## Homo sapiens Kelch-like protein 28 (KLHL28)

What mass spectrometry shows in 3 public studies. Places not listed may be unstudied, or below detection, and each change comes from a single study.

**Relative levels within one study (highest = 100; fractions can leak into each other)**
- LCC2 cells 100, MCF7 cells 72, SK-BR-3 cells 66, BT-549 cells 64, down to HCC1569 cells 48

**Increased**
- tRNALeu(TAA) transfection vs no tRNA, both with 100 nM camptothecin, in human TOV-112D ovarian cancer cells treated with transfection reagent: 2.1x (n=3)

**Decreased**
- MVA infection (12 h) vs mock-infected (12 h), in PMA-differentiated human THP-1 macrophages: 1.5x (n=2)
- MVA infection with cytosine arabinoside (12 h) vs mock-infected (12 h), in PMA-differentiated human THP-1 macrophages: 1.5x (n=2)